# fbl – Fibrillarin in Xenopus tropicalis

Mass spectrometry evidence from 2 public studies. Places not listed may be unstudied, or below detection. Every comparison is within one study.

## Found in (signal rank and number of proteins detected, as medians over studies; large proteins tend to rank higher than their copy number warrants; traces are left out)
  toe tip	no. 840 of 2300 (1 study)
  toe tip with claw	no. 840 of 2100 (1 study)
  back skin	no. 870 of 2100 (1 study)
  embryo	no. 910 of 1900 (1 study)